# Pseudomonas aeruginosa PA2813 (Probable glutathione S-transferase)

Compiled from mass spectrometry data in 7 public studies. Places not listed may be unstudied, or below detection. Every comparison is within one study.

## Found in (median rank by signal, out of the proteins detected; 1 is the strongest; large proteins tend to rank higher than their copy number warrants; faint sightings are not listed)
• cultured cells: no. 1100 of 3300 (7 studies, 550 to 2200)
• cultured cells (Pseudomonas aeruginosa with Pseudomonas phage phiKZ): no. 2300 of 3300 (1 study)

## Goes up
• hydrogen peroxide (2 h) vs untreated 2 h control — Pseudomonas aeruginosa clinical isolate LESB58 grown in cation-adjusted Mueller-Hinton broth — 1.8-fold (n=4)
• oxaborole-resistant mutant 5 vs wild type — Pseudomonas aeruginosa cultured in LB medium to early stationary phase — 16-fold (n=4)
• oxaborole-resistant mutant 7 vs wild type — Pseudomonas aeruginosa cultured in LB medium to early stationary phase — 15-fold (n=4)
• oxaborole-resistant mutant 10 vs wild type — Pseudomonas aeruginosa cultured in LB medium to early stationary phase — 3.5-fold (n=4)
• oxaborole-resistant mutant 11 vs wild type — Pseudomonas aeruginosa cultured in LB medium to early stationary phase — 11-fold (n=4)

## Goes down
• carbenicillin (4 h) vs untreated 4 h control — Pseudomonas aeruginosa clinical isolate LESB58 grown in cation-adjusted Mueller-Hinton broth — 1.6-fold (n=4)